## Homo sapiens SCAPER (S phase cyclin A-associated protein in the endoplasmic reticulum) [Q9BY12]

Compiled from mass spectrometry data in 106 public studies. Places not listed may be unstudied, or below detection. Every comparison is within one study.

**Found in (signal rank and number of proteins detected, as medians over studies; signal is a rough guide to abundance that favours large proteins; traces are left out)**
NCI-H929 cells [rank 1400 of 8500 (1 study)]
iPSC-derived neuronal cells [rank 2000 of 7600 (1 study)]
JJN-3 cells [rank 2300 of 8400 (1 study)]
iPSC-derived neural cells [rank 2700 of 8300 (1 study)]
KBM-7 cells [rank 2700 of 7500 (1 study)]
cortical plate [rank 1800 of 2600 (1 study)]
Merkel cell carcinoma xenograft tumor (Homo sapiens with Mus musculus) [rank 3700 of 11000 (1 study)]
cortical organoids [rank 2800 of 6100 (1 study)]
iPSC-derived cortical neurons [rank 2500 of 4600 (1 study)]
testis [rank 2800 of 5700 (1 study)]
RC-K8 cells [rank 3300 of 7800 (1 study)]
T-REx-293 cells [rank 3600 of 8900 (1 study)]
D283 Med cells [rank 3700 of 9600 (1 study)]
endometrium [rank 2400 of 4000 (1 study)]
iPSC-derived dopaminergic neurons [rank 3700 of 8800 (1 study)]
MEL202 R625G-DEG cells [rank 3500 of 7900 (1 study)]
iPSC-derived neurons [rank 3500 of 7500 (4 studies, 1400 to 5100)]
induced neurons [rank 3700 of 7600 (3 studies, 2200 to 4900)]
LNCaP AI cells [rank 3600 of 6700 (1 study)]
HT-29 cells [rank 3700 of 6800 (1 study)]
differentiated neural progenitor cells [rank 3400 of 5900 (1 study)]
COR-L24 cells [rank 4200 of 8500 (1 study)]
neurons [rank 3400 of 5800 (1 study)]
NCI-H660 cells [rank 4400 of 9500 (1 study)]
germinal vesicle oocytes [rank 3600 of 6000 (1 study)]
HEK293 cells [rank 4200 of 8200 (11 studies, middle half 3700 to 5300)]
prefrontal cortex [rank 4300 of 8500 (1 study)]
MAST109 cells [rank 4400 of 8700 (1 study)]
2-cell embryo [rank 3700 of 6100 (1 study)]
fibroblasts [rank 4100 of 7300 (1 study)]
fibroblasts (Homo sapiens with Murine respirovirus) [rank 4100 of 7300 (1 study)]
T-ALL cells [rank 4200 of 7500 (1 study)]
HFFF-TERT fibroblasts (Homo sapiens with Human betaherpesvirus 5) [rank 4300 of 7800 (1 study)]
LNCaP cells [rank 4700 of 8800 (1 study)]
SH-SY5Y cells [rank 4700 of 8700 (5 studies, 2100 to 5600)]
KCNR cells [rank 4700 of 8700 (1 study)]
Mast97 cells [rank 4800 of 8700 (1 study)]
TT cells [rank 4600 of 8100 (1 study)]
22Rv1 cells [rank 4400 of 7300 (1 study)]
iPSC-derived astrocytes (Homo sapiens with JC polyomavirus) [rank 4500 of 7600 (1 study)]
RKO cells [rank 4400 of 7000 (1 study)]
double-positive cells [rank 4000 of 5800 (1 study)]
HAP1 cells [rank 4900 of 8600 (3 studies, 3500 to 5200)]
SEM cells [rank 4800 of 8100 (1 study)]
MM.1S cells [rank 4700 of 7600 (2 studies, 4600 to 4800)]
K562 cells [rank 4700 of 7700 (1 study)]
U937 cells [rank 4600 of 7300 (1 study)]
cultured breast cell line [rank 4500 of 6900 (1 study)]
1321N1 cells [rank 5700 of 11000 (1 study)]
fibroblasts (Homo sapiens with human cytomegalovirus) [rank 4400 of 6600 (1 study)]
A549 cells (Homo sapiens with Influenza A virus) [rank 5100 of 8600 (1 study)]
medulloblastoma [rank 5000 of 8200 (1 study)]
Flp-In T-REx 293 cells [rank 5100 of 8300 (1 study)]
NCI-H1568 cells [rank 4700 of 7200 (1 study)]
Huh7 cells [rank 5700 of 10000 (2 studies, 5500 to 5900)]
medulloblastoma tumor [rank 5100 of 8300 (1 study)]
fibroblasts (Homo sapiens with Human betaherpesvirus 5) [rank 4800 of 6900 (1 study)]
NALM-6 cells [rank 5200 of 8100 (1 study)]
HEK293 Flp-In cells [rank 5300 of 8400 (1 study)]
cerebral organoids [rank 5000 of 7300 (2 studies, 4700 to 5300)]
HEK293T cells [rank 5300 of 8300 (4 studies, 4400 to 6700)]
IMR-90 cells [rank 5300 of 8100 (1 study)]
lymphoma cell lines [rank 5600 of 9100 (1 study)]
SK-MEL-28 cells [rank 6200 of 11000 (1 study)]
valve interstitial cells [rank 5200 of 7600 (1 study)]
NB1 cells [rank 5400 of 8300 (2 studies, 4500 to 6300)]
ARPE-19 cells [rank 5500 of 8300 (1 study)]
MDA-MB-468 cells [rank 6300 of 11000 (1 study)]
MCF7 cells [rank 5800 of 8600 (1 study)]
kidney tubular epithelial cells [rank 6000 of 9200 (1 study)]
HCT116 cells [rank 6700 of 11000 (1 study)]
PC-3 cells [rank 6300 of 9000 (1 study)]
prostate cancer cells [rank 6600 of 9600 (1 study)]
iPSC-derived cardiomyocytes [rank 7100 of 11000 (1 study)]
LS180 cells [rank 7400 of 11000 (1 study)]

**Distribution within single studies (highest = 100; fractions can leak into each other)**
HCC70 cells 100, MCF7 cells 76, HCC1569 cells 70, LCC2 cells 59, down to HCC1937 cells 44
HCC1599 cells 100, SUM185PE cells 65, MDA-MB-453 cells 65, MDA-MB-468 cells 60, down to HCC2157 cells 35
KARPAS-45 cells 100, ALL-SIL cells 94, PF-382 cells 93, COG-LL-332h cells 92, down to MN-60 cells 40
COR-L24 cells 100, TT cells 68, SU.86.86 cells 11
HEK293T cells 100, RPE1 cells 57, U2OS cells 47, HCT116 cells 43

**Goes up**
human acute myeloid leukaemia cells | TGS1 knockdown vs control shRNA | quantified only in TGS1 knockdown (n=3)
embryoid bodies differentiated from human hi12 iPSCs vs human hi12 induced pluripotent stem cells | embryoid bodies vs iPSCs | 1.7× (n=3)
embryoid bodies differentiated from human H9 embryonic stem cells vs human H9 embryonic stem cells | embryoid body differentiation vs undifferentiated stem cells | 1.7× (n=3)
embryoid bodies differentiated from human HS980 embryonic stem cells vs human HS980 embryonic stem cells | embryoid body differentiation vs undifferentiated stem cells | 1.7× (n=3)
human hiPSC-derived Ngn2-induced neurons vs human hiPSCs | Ngn2-induced neurons (18 days) vs hiPSCs | 16× (n=2)
H9 human embryonic stem cells differentiating into induced neurons by NGN2 induction | day 2 vs day 0 of neuronal differentiation | 1.9× (n=2)
H9 human embryonic stem cells differentiating into induced neurons by NGN2 induction | day 4 vs day 0 of neuronal differentiation | 2.4× (n=2)
H9 human embryonic stem cells differentiating into induced neurons by NGN2 induction | day 6 vs day 0 of neuronal differentiation | 3.3× (n=2)
H9 human embryonic stem cells differentiating into induced neurons by NGN2 induction | day 8 vs day 0 of neuronal differentiation | 3.5× (n=2); this study has 2 more such comparisons
human iPSC-derived cells carrying doxycycline-inducible NGN2, cultured feeder-free | day 7 of neuronal induction vs undifferentiated iPSCs | 3.2× (n=3)
human iPSC-derived cells carrying doxycycline-inducible NGN2, cultured feeder-free | day 14 of neuronal induction vs undifferentiated iPSCs | 2.4× (n=3)
human induced pluripotent stem cells differentiated into keratinocytes in culture | day 17 of differentiation vs day 0 | 1.7× (n=5)
human KOLF2.1J iPSCs differentiated into neurons in culture | day 7 of neuronal differentiation vs undifferentiated iPSCs | 2.1× (n=5)
human KOLF2.1J iPSCs differentiated into neurons in culture | day 10 of neuronal differentiation vs undifferentiated iPSCs | 2.6× (n=5)
human KOLF2.1J iPSCs differentiated into neurons in culture | day 14 of neuronal differentiation vs undifferentiated iPSCs | 2.5× (n=5)
human KOLF2.1J iPSCs differentiated into neurons in culture | day 21 of neuronal differentiation vs undifferentiated iPSCs | 2.9× (n=5)
human KOLF2.1J iPSCs differentiated into neurons in culture | day 28 of neuronal differentiation vs undifferentiated iPSCs | 1.8× (n=5)
human LUHMES cells differentiated towards neurons in culture | day 15 of differentiation vs day 0, wild type | quantified only in WT day 15 (n=3)
human MCF7 breast cancer cells | long-term estrogen-deprived (LTED) cells in their own estrogen-free medium vs parental cells in normal medium | 2.3× (n=3)
human OCI-Ly8 diffuse large B cell lymphoma cells | DOT1L inhibitor plus EZH2 inhibitor vs DMSO | 1.6× (n=4)
human U1 promonocytic cells latently infected with HIV-1 | DON vs untreated | 2.3× (n=3)
human U1 promonocytic cells latently infected with HIV-1 | DON plus prostratin vs untreated | 3.2× (n=3)
human U937 promonocytic cells | DON vs untreated | 1.3× (n=3)

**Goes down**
primary B cells isolated from human peripheral blood and cultured | EBV infection (2 days) vs uninfected | 1.4× (n=3)
human HEK293 cells | BI03058451 (1 µM, 24 h) vs DMSO | 1.4× (n=3)
human HEK293 cells | CC-885 (1 µM, 24 h) vs DMSO | 1.3× (n=3)
human HEK293 wild-type cells | hypoxia (1% O2, 1 week) vs normoxia (21% O2) | 2.1× (n=3)
human HFFF-TERT telomerase-immortalised foreskin fibroblasts | MVA infection (8 h) vs mock-infected | 2.8× (n=2)
human HFFF-TERT telomerase-immortalised foreskin fibroblasts | MVA infection (12 h) vs mock-infected | 3.2× (n=2)
human HFFF-TERT telomerase-immortalised foreskin fibroblasts | MVA infection (18 h) vs mock-infected | 3.7× (n=2)
human HFFF-TERT telomerase-immortalised foreskin fibroblasts | MVA infection with cytosine arabinoside (18 h) vs mock-infected | 2.6× (n=2)
human induced pluripotent stem cells 201B7 vs human dermal fibroblasts HDF1388 in culture | iPSC 201B7 vs parental dermal fibroblasts | 2.4× (n=3)
human K029A melanoma cells | chronic BRAF-inhibitor resistant vs parental, both DMSO-treated | 2.3× (n=3)
immortalized human KM155C25 skeletal muscle satellite cells | differentiation day 1 (24 h) vs proliferating myoblasts (day -1) | 1.3× (n=3)
human LNCaP cells | compound T (48 h) vs DMSO | 2.8× (n=3)
hSYN1::dTomato-positive cells FACS-sorted from telencephalic organoids grown from human H9 dual reporter stem cells | day 120 vs day 40 in hSYN1::dTomato+ neurons | 1.4× (n=3)
human OMM2.5 uveal melanoma cells expressing Cas9 with a doxycycline-inducible CDS2 sgRNA | doxycycline-induced CDS2 knockout vs DMSO vehicle | 1.3× (n=3)
in vitro differentiated human SGBS adipocytes | 10 µM TBBPA vs DMSO (8 days) | 2.1× (n=4)
in vitro differentiated human SGBS adipocytes | 10 µM TCBPA vs DMSO (8 days) | 1.6× (n=4)
PMA-differentiated human THP-1 macrophages | MVA infection (12 h) vs mock-infected (12 h) | 1.6× (n=2)
PMA-differentiated human THP-1 macrophages | MVA infection with cytosine arabinoside (12 h) vs mock-infected (12 h) | 1.6× (n=2)
human WaGa Merkel cell carcinoma cells | TA shRNA knockdown vs no knockdown, both with doxycycline for 9 days | 1.7× (n=3)

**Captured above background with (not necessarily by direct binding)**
GFP pull-downs from human cells | full-length MKLP2-GFP pull-down vs GFP alone | 5.5× (n=3)
streptavidin pull-downs of biotinylated proteins from human Flp-In T-REx HEK293 cells | TurboID-TTC5 pull-down vs untagged cells, both DMSO | 2.9× (n=2)
streptavidin pull-downs of biotinylated proteins from human Flp-In T-REx HEK293 cells | TurboID-SCAPER pull-down vs untagged cells, both with combretastatin A4 | 9.1× (n=2)
anti-HA pull-downs from human SH-SY5Y cells stably expressing HA-FLAG-tagged proteins | HA-FLAG-CCNF pull-down vs HA-FLAG-TBC1D7 pull-down | quantified only in CCNF bait (n=3)

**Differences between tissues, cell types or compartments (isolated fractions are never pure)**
Homo sapiens CD4+ T cells | nucleus vs cytosol, resting cells | 3.3× lower (n=3)
Homo sapiens CD4+ T cells | membrane/organelle fraction vs cytosol, resting cells | 2.3× lower (n=3)
Homo sapiens | HT-29 cells vs iPSCs | 2.3× higher (n=3)

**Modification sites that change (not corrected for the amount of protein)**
S200 phosphorylation (Q9BY12): human ML-1 cells | 10% serum (10 min) vs untreated | 8× higher (n=4)
S533 phosphorylation (Q9BY12): human NCI-H358 lung cancer cells | MRTX1257 (24 h) vs DMSO | 1.7× lower (n=4)
S86 phosphorylation (Q9BY12): human NCI-H358 lung cancer cells | MRTX1257 (24 h) vs DMSO | 2.2× lower (n=4)
S899 phosphorylation (Q9BY12): human BL-2 Burkitt lymphoma cells | 30 min anti-IgM stimulation vs unstimulated, both with DMSO solvent | 1.8× lower (n=2)
S899 phosphorylation (Q9BY12): human NCI-H358 lung cancer cells | MRTX1257 (24 h) vs DMSO | 1.7× lower (n=4)